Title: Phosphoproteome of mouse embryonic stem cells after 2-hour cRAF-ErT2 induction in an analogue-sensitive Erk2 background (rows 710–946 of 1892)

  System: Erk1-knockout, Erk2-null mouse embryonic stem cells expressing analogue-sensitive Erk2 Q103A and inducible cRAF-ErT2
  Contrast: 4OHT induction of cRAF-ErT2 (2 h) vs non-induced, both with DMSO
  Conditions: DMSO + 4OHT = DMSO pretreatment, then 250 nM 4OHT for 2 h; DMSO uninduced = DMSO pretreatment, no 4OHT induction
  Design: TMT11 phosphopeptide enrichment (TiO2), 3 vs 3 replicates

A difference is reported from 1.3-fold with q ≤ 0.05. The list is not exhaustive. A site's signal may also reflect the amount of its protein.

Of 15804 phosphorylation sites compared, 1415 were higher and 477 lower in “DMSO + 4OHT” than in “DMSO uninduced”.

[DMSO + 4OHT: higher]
gene_name,residue,protein_id,protein,fold_change
Dlgap4,S973,B1AZP2,Disks large-associated protein 4,2.7×
Ccdc18,S1356,Q640L5,Coiled-coil domain-containing protein 18,2.7×
Huwe1,S3663,Q7TMY8,E3 ubiquitin-protein ligase HUWE1,2.7×
N4bp2,S1051,F8VQG7,NEDD4-binding protein 2-like 2,2.7×
PTGES3,S5,Q15185,Prostaglandin E synthase 3,2.7×
Usp15,T237,Q8R5H1,Ubiquitin carboxyl-terminal hydrolase 15,2.7×
Lima1,T597,Q9ERG0,LIM domain and actin-binding protein 1,2.7×
Ptpn3,S357 and/or S359,A2ALK8,Tyrosine-protein phosphatase non-receptor type 3,2.7×
Tbc1d14,S92,Q8CGA2,TBC1 domain family member 14,2.7×
Tns3,S769,Q5SSZ5,Tensin-3,2.7×
Hps5,S662,P59438,BLOC-2 complex member HPS5,2.7×
Knl1,S796,Q66JQ7,Outer kinetochore KNL1 complex subunit KNL1,2.7×
Kif4,S802,P33174,Chromosome-associated kinesin KIF4,2.7×
Supt6h,S91,Q62383,Transcription elongation factor SPT6,2.7×
Pds5b,Y1187,Q4VA53,Sister chromatid cohesion protein PDS5 homolog B,2.7×
Pcm1,S386,Q9R0L6,Pericentriolar material 1 protein,2.6×
Uba1,T800,Q02053,Ubiquitin-like modifier-activating enzyme 1,2.6×
Dync1li1,T513,Q8R1Q8,Cytoplasmic dynein 1 light intermediate chain 1,2.6×
Phf23,S398,Q8BSN5,PHD finger protein 23,2.6×
Zfp36l2/Zfp36l1,S480,P23949,mRNA decay activator protein ZFP36L2,2.6×
Smg6,S483,P61406,Telomerase-binding protein EST1A,2.6×
Tmem131,S1857,O70472,Transmembrane protein 131,2.6×
Bub1,S579,O08901,Mitotic checkpoint serine/threonine-protein kinase BUB1,2.6×
Pfkl,S775,P12382,"ATP-dependent 6-phosphofructokinase, liver type",2.6×
Cfap36,S85,Q8C6E0,Cilia- and flagella-associated protein 36,2.6×
Birc6,S584,O88738,Dual E2 ubiquitin-conjugating enzyme/E3 ubiquitin-protein ligase BIRC6,2.6×
Tomm22,S15,Q9CPQ3,Mitochondrial import receptor subunit TOM22 homolog,2.6×
Pabir1,S273,Q9DB52,P2R1A-PPP2R2A-interacting phosphatase regulator 1,2.6×
Phf20,S332,Q8BLG0,PHD finger protein 20,2.6×
Ehbp1,S1061,Q69ZW3,EH domain-binding protein 1,2.6×
Brwd1,S1889,Q921C3,Bromodomain and WD repeat-containing protein 1,2.6×
Bod1l,S634,E9Q6J5,Biorientation of chromosomes in cell division protein 1-like 1,2.6×
Gab1,Y660,Q9QYY0,GRB2-associated-binding protein 1,2.6×
Irf2bpl,S69,Q8K3X4,Probable E3 ubiquitin-protein ligase IRF2BPL,2.6×
Pikfyve,S1548,Q9Z1T6,1-phosphatidylinositol 3-phosphate 5-kinase,2.6×
Eif3g,S11,Q9Z1D1,Eukaryotic translation initiation factor 3 subunit G,2.6×
Adam17,S822,Q9Z0F8,Disintegrin and metalloproteinase domain-containing protein 17,2.6×
Usp15,T226,Q8R5H1,Ubiquitin carboxyl-terminal hydrolase 15,2.6×
Gigyf2,S26,Q6Y7W8,GRB10-interacting GYF protein 2,2.6×
Kif3b,S681,Q61771,Kinesin-like protein KIF3B,2.6×
Myh9,T1939,Q8VDD5,Myosin-9,2.6×
Txlng,S79,Q8BHN1,Gamma-taxilin,2.6×
Tacc3,S71,Q9JJ11,Transforming acidic coiled-coil-containing protein 3,2.6×
Ahctf1,S528,Q8CJF7,Protein ELYS,2.6×
Rtn4,S165,Q99P72,Reticulon-4,2.6×
Tut4,S176,B2RX14,Terminal uridylyltransferase 4,2.6×
SF1,S302,Q15637,Splicing factor 1,2.6×
Pakap,S964,O54931,PALM2-AKAP2 fusion protein,2.6×
Ank2,S3888,Q8C8R3,Ankyrin-2,2.6×
Scrib,S821,Q80U72,Protein scribble homolog,2.6×
Srsf5,S90,O35326,Serine/arginine-rich splicing factor 5,2.6×
Prrc2a,S454,Q7TSC1,Protein PRRC2A,2.6×
Tp53bp1,T1635,P70399,TP53-binding protein 1,2.6×
Brwd1,S1894,Q921C3,Bromodomain and WD repeat-containing protein 1,2.6×
Map1b,S989 and/or S992,P14873,Microtubule-associated protein 1B,2.6×
Palld,S1126 and/or S1129,Q9ET54,Palladin,2.6×
Mrtfb,S913,P59759,Myocardin-related transcription factor B,2.5×
Shroom3,S1162,Q9QXN0,Protein Shroom3,2.5×
Ppp1r12c,S411,Q3UMT1,Protein phosphatase 1 regulatory subunit 12C,2.5×
Phf23,S124,Q8BSN5,PHD finger protein 23,2.5×
Rangap1,T411,P46061,Ran GTPase-activating protein 1,2.5×
Map1b,T1277,P14873,Microtubule-associated protein 1B,2.5×
Ubap2l,S513,Q80X50,Ubiquitin-associated protein 2-like,2.5×
Zc3h11a,S750,Q6NZF1,Zinc finger CCCH domain-containing protein 11A,2.5×
Epha2,T899,Q03145,Ephrin type-A receptor 2,2.5×
Eif3b,S111,Q8JZQ9,Eukaryotic translation initiation factor 3 subunit B,2.5×
Serbp1,S391,Q9CY58,SERPINE1 mRNA-binding protein 1,2.5×
Rpp30,S257,O88796,Ribonuclease P protein subunit p30,2.5×
Zmynd8,S429,A2A484,"Zinc finger, MYND-type containing 8",2.5×
Tex2,S269,Q6ZPJ0,Testis-expressed protein 2,2.5×
Tti2,S21,Q8BGV4,TELO2-interacting protein 2,2.5×
Rsbn1l,T751,D3Z0K6,Round spermatid basic protein 1-like,2.5×
Ptbp1,S52,P17225,Polypyrimidine tract-binding protein 1,2.5×
Dnmt1,S140,P13864,DNA (cytosine-5)-methyltransferase 1,2.5×
Zc3h14,S132,Q8BJ05,Zinc finger CCCH domain-containing protein 14,2.5×
Cabin1,T2118,G3X8Q1,Calcineurin-binding protein cabin-1,2.5×
Nhsl3,S870,A2A7S8,NHS-like protein 3,2.5×
Nudc,T99,O35685,Nuclear migration protein nudC,2.5×
Rif1,S1565,Q6PR54,Telomere-associated protein RIF1,2.5×
Reps1,S708,O54916,RalBP1-associated Eps domain-containing protein 1,2.5×
Bbx,S242,Q8VBW5,HMG box transcription factor BBX,2.5×
Lrrfip1,S302,Q3UZ39,Leucine-rich repeat flightless-interacting protein 1,2.5×
Synrg,S576,Q5SV85,Synergin gamma,2.5×
ARK2N,S66,Q96B23,Protein ARK2N,2.5×
Rrp1,S489,P56183,Ribosomal RNA processing protein 1 homolog A,2.5×
Prr14l,S1053,E9Q7C4,Proline rich 14-like,2.5×
Akap1,S101,O08715,"A-kinase anchor protein 1, mitochondrial",2.5×
Gsk3b,S9,Q9WV60,Glycogen synthase kinase-3 beta,2.5×
Mars1,T895,Q68FL6,"Methionine--tRNA ligase, cytoplasmic",2.5×
Add3,S402,Q9QYB5,Gamma-adducin,2.5×
CLASP2,S1029,O75122,CLIP-associating protein 2,2.5×
Smpd4,S574,Q6ZPR5,Sphingomyelin phosphodiesterase 4,2.5×
Lpin3,S408,Q99PI4,Phosphatidate phosphatase LPIN3,2.5×
Ahctf1,S1214,Q8CJF7,Protein ELYS,2.5×
Zzz3,S96,Q6KAQ7,ZZ-type zinc finger-containing protein 3,2.5×
Bod1l,S637,E9Q6J5,Biorientation of chromosomes in cell division protein 1-like 1,2.5×
Tnrc6a,S1804,Q3UHK8,Trinucleotide repeat-containing gene 6A protein,2.4×
Fancd2,S10,Q80V62,Fanconi anemia group D2 protein homolog,2.4×
Hyls1,S307,Q9CXX0,Centriolar and ciliogenesis-associated protein HYLS1,2.4×
Gclm,S59,O09172,Glutamate--cysteine ligase regulatory subunit,2.4×
Map1b,S343,P14873,Microtubule-associated protein 1B,2.4×
Pcif1,T150,P59114,mRNA (2'-O-methyladenosine-N(6)-)-methyltransferase,2.4×
Sos1,S1152,Q62245,Son of sevenless homolog 1,2.4×
Rlim,S78,Q9WTV7,E3 ubiquitin-protein ligase RLIM,2.4×
Med26,S458,Q7TN02,Mediator of RNA polymerase II transcription subunit 26,2.4×
Rbm26,S621,Q6NZN0,RNA-binding protein 26,2.4×
Eif4b,T420,Q8BGD9,Eukaryotic translation initiation factor 4B,2.4×
Cmtr1,S30,Q9DBC3,Cap-specific mRNA (nucleoside-2'-O-)-methyltransferase 1,2.4×
Ank3,S1883,G5E8K5,Ankyrin-3,2.4×
Ythdc1,S120,E9Q5K9,YTH domain-containing protein 1,2.4×
Marcks,S138,P26645,Myristoylated alanine-rich C-kinase substrate,2.4×
Camk2b,S367,P28652,Calcium/calmodulin-dependent protein kinase type II subunit beta,2.4×
Map1b,T340,P14873,Microtubule-associated protein 1B,2.4×
Chd8,S2040,Q09XV5,Chromodomain-helicase-DNA-binding protein 8,2.4×
Bod1l,S632,E9Q6J5,Biorientation of chromosomes in cell division protein 1-like 1,2.4×
Luzp1,S261,Q8R4U7,Leucine zipper protein 1,2.4×
Ubap2l,S879,Q80X50,Ubiquitin-associated protein 2-like,2.4×
Mepce,S126,Q8K3A9,7SK snRNA methylphosphate capping enzyme,2.4×

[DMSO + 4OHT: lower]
gene_name,site,accession,name,fold_change
Utp14a,S52,Q640M1,U3 small nucleolar RNA-associated protein 14 homolog A,1.5×
Mlh1,S422,Q9JK91,DNA mismatch repair protein Mlh1,1.5×
KLF13,S270,Q9Y2Y9,Krueppel-like factor 13,1.5×
Afdn,S181,Q9QZQ1,Afadin,1.5×
Bcas3,S503,Q8CCN5,BCAS3 microtubule associated cell migration factor,1.5×
Bnip3,T86,O55003,BCL2/adenovirus E1B 19 kDa protein-interacting protein 3,1.4×
NEO1,T1399,Q92859,Neogenin,1.4×
Hmgcs1,S4,Q8JZK9,"Hydroxymethylglutaryl-CoA synthase, cytoplasmic",1.4×
Taf6,S653,Q62311,Transcription initiation factor TFIID subunit 6,1.4×
Map3k1,S916,P53349,Mitogen-activated protein kinase kinase kinase 1,1.4×
Pou5f1,S106,P20263,"POU domain, class 5, transcription factor 1",1.4×
Tmem184b,S386,Q8BG09,Transmembrane protein 184B,1.4×
Pex13,S356,Q9D0K1,Peroxisomal membrane protein PEX13,1.4×
Prr14,S140,Q7TPN9,Proline-rich protein 14,1.4×
NEO1,T1404,Q92859,Neogenin,1.4×
Pcyt1b,S315,Q811Q9,Choline-phosphate cytidylyltransferase B,1.4×
Ppp1r14a,S26,Q91VC7,Protein phosphatase 1 regulatory subunit 14A,1.4×
Pias1,S485,O88907,E3 SUMO-protein ligase PIAS1,1.4×
Pprc1,S1393,Q6NZN1,Peroxisome proliferator-activated receptor gamma coactivator-related protein 1,1.4×
ABI2,S227,Q9NYB9,Abl interactor 2,1.4×
Thrap3,S379,Q569Z6,Thyroid hormone receptor-associated protein 3,1.4×
Ranbp3,S33,Q9CT10,Ran-binding protein 3,1.4×
Klf2,S246,Q60843,Krueppel-like factor 2,1.4×
Tardbp,S183,Q921F2,TAR DNA-binding protein 43,1.4×
Srrm2,S1399,Q8BTI8,Serine/arginine repetitive matrix protein 2,1.4×
Ncdn,S2,Q9Z0E0,Neurochondrin,1.4×
Srrm2,S1400,Q8BTI8,Serine/arginine repetitive matrix protein 2,1.4×
Fn1,S2475,P11276,Fibronectin,1.4×
Tcf20,S1047,Q9EPQ8,Transcription factor 20,1.4×
Fbrsl1,T846,E9Q9T0,Fibrosin-like 1,1.4×
Atg2a,S1433,Q6P4T0,Autophagy-related protein 2 homolog A,1.4×
Nufip2,Y219,Q5F2E7,FMR1-interacting protein NUFIP2,1.4×
Cdk12,S422,Q14AX6,Cyclin-dependent kinase 12,1.4×
Ncapg,S973,E9PWG6,"Non-SMC condensin I complex, subunit G",1.4×
Pcyt1a,S346,P49586,Choline-phosphate cytidylyltransferase A,1.4×
Gapvd1,S900,Q6PAR5,GTPase-activating protein and VPS9 domain-containing protein 1,1.4×
Slx9,S79,P58468,Ribosome biogenesis protein SLX9 homolog,1.4×
Zzz3,S137 and/or S138 and/or S142,Q6KAQ7,ZZ-type zinc finger-containing protein 3,1.4×
Tmem184b,S382,Q8BG09,Transmembrane protein 184B,1.4×
Utp14b,S554,Q6EJB6,U3 small nucleolar RNA-associated protein 14 homolog B,1.4×
Rbmxl1/Rbmx,S349,Q91VM5,"RNA binding motif protein, X-linked-like-1",1.4×
Cep131,S481,Q62036,Centrosomal protein of 131 kDa,1.4×
Pou5f1,S102,P20263,"POU domain, class 5, transcription factor 1",1.4×
Arnt,S77,P53762,Aryl hydrocarbon receptor nuclear translocator,1.4×
Plekha7,Y662,Q3UIL6,Pleckstrin homology domain-containing family A member 7,1.4×
Sptbn1,T2319,Q62261,"Spectrin beta chain, non-erythrocytic 1",1.4×
Zc3h4,T1266,Q6ZPZ3,Zinc finger CCCH domain-containing protein 4,1.4×
Tmem11,S16,Q8BK08,"Transmembrane protein 11, mitochondrial",1.4×
Wdr91,S257,Q7TMQ7,WD repeat-containing protein 91,1.4×
ENSA,S2,O43768,Alpha-endosulfine,1.4×
Bclaf1,S227,Q8K019,Bcl-2-associated transcription factor 1,1.4×
Nopchap1,S177,Q9CX66,NOP protein chaperone 1,1.4×
Sh3pxd2a,S641,O89032,SH3 and PX domain-containing protein 2A,1.4×
Dvl2,S620,Q60838,Segment polarity protein dishevelled homolog DVL-2,1.4×
Lig1,S94,P37913,DNA ligase 1,1.4×
Sall4,Y794 and/or S806,Q8BX22,Sal-like protein 4,1.4×
SF3A1,S451,Q15459,Splicing factor 3A subunit 1,1.4×
Chd8,T1984,Q09XV5,Chromodomain-helicase-DNA-binding protein 8,1.4×
Mapt,S696,P10637,Microtubule-associated protein tau,1.4×
Srrm2,S2073,Q8BTI8,Serine/arginine repetitive matrix protein 2,1.4×
Eif4g1,S1147,Q6NZJ6,Eukaryotic translation initiation factor 4 gamma 1,1.4×
Huwe1,S3135,Q7TMY8,E3 ubiquitin-protein ligase HUWE1,1.4×
Akap1,S103,O08715,"A-kinase anchor protein 1, mitochondrial",1.4×
Rassf7,S97,Q9DD19,Ras association domain-containing protein 7,1.4×
Wee1,S150,P47810,Wee1-like protein kinase,1.4×
Plekha7,Y653,Q3UIL6,Pleckstrin homology domain-containing family A member 7,1.4×
Mettl16,T459,Q9CQG2,RNA N(6)-adenosine-methyltransferase METTL16,1.4×
Srrm1,S779,Q52KI8,Serine/arginine repetitive matrix protein 1,1.4×
Brwd1,S1812,Q921C3,Bromodomain and WD repeat-containing protein 1,1.4×
Nufip2,S215,Q5F2E7,FMR1-interacting protein NUFIP2,1.4×
Thrap3,S51,Q569Z6,Thyroid hormone receptor-associated protein 3,1.4×
Ahnak,S116,E9Q616,AHNAK nucleoprotein,1.4×
Tmpo,T74,Q61033,"Lamina-associated polypeptide 2, isoforms alpha/zeta",1.4×
Pphln1,S147,Q8K2H1,Periphilin-1,1.4×
Baz1b,S1468,Q9Z277,Tyrosine-protein kinase BAZ1B,1.4×
Bclaf1,S148,Q8K019,Bcl-2-associated transcription factor 1,1.4×
Sun2,S122 and/or S123,Q8BJS4,SUN domain-containing protein 2,1.4×
Tom1,T358,O88746,Target of Myb1 membrane trafficking protein,1.4×
MLF2,S238,Q15773,Myeloid leukemia factor 2,1.4×
Ddx24,S123,Q9ESV0,ATP-dependent RNA helicase DDX24,1.4×
Zeb1,T288,Q64318,Zinc finger E-box-binding homeobox 1,1.4×
Slain2,S434,Q8CI08,SLAIN motif-containing protein 2,1.4×
Son,S2031,Q9QX47,Protein SON,1.4×
Tex2,S791,Q6ZPJ0,Testis-expressed protein 2,1.4×
Dennd1c,S609,Q8CFK6,DENN domain-containing protein 1C,1.4×
Hipk1/Hipk2,Y352,O88904,Homeodomain-interacting protein kinase 1,1.4×
Fry,S1940,E9Q8I9,Protein furry homolog,1.4×
Sfr1,S118,Q8BP27,Swi5-dependent recombination DNA repair protein 1 homolog,1.4×
HNRNPA3,S358,P51991,Heterogeneous nuclear ribonucleoprotein A3,1.4×
Tmpo,S67,Q61033,"Lamina-associated polypeptide 2, isoforms alpha/zeta",1.4×
Sptan1,S1031,P16546,"Spectrin alpha chain, non-erythrocytic 1",1.4×
Gapdh/Gapdhs,T151,P16858,Glyceraldehyde-3-phosphate dehydrogenase,1.4×
Ralgps2,S308,Q9ERD6,Ras-specific guanine nucleotide-releasing factor RalGPS2,1.4×
Rabep1,S416,O35551,Rab GTPase-binding effector protein 1,1.3×
Myo9a,S1736,Q8C170,Unconventional myosin-IXa,1.3×
Tut1,S655,Q8R3F9,Speckle targeted PIP5K1A-regulated poly(A) polymerase,1.3×
Son,S2027,Q9QX47,Protein SON,1.3×
Bcas3,S823,Q8CCN5,BCAS3 microtubule associated cell migration factor,1.3×
NR2C2,S19,P49116,Nuclear receptor subfamily 2 group C member 2,1.3×
Ncapg,S965,E9PWG6,"Non-SMC condensin I complex, subunit G",1.3×
Pcm1,S119,Q9R0L6,Pericentriolar material 1 protein,1.3×
Rb1cc1,S646,Q9ESK9,RB1-inducible coiled-coil protein 1,1.3×
Gm14295,S70,A2BG91,"Novel KRAB box and zinc finger, C2H2 type domain containing protein",1.3×
Gpatch2l,S88,Q6PE65,G patch domain-containing protein 2-like,1.3×
PATL1,S177,Q86TB9,Protein PAT1 homolog 1,1.3×
Hdgfl2,S417,Q3UMU9,Hepatoma-derived growth factor-related protein 2,1.3×
Ctr9,S1079,Q62018,RNA polymerase-associated protein CTR9 homolog,1.3×
Pcnt,S1860,P48725,Pericentrin,1.3×
Eef2k,S77,O08796,Eukaryotic elongation factor 2 kinase,1.3×
Tcof1,S1113,O08784,Treacle protein,1.3×
Ptms,S2 and/or S5,Q9D0J8,Parathymosin,1.3×
Srrm2,T1409,Q8BTI8,Serine/arginine repetitive matrix protein 2,1.3×
Tmpo,S66,Q61033,"Lamina-associated polypeptide 2, isoforms alpha/zeta",1.3×
Rbmxl2,S345,Q9DAE2,,1.3×
Heatr3,S649,Q8BQM4,HEAT repeat-containing protein 3,1.3×
Eif3j2,S16,Q66JS6,Eukaryotic translation initiation factor 3 subunit J-B,1.3×
Secisbp2l,S270,Q6A098,Selenocysteine insertion sequence-binding protein 2-like,1.3×
Tanc1,T274,Q0VGY8,Protein TANC1,1.3×
Cep97,S797,Q9CZ62,Centrosomal protein of 97 kDa,1.3×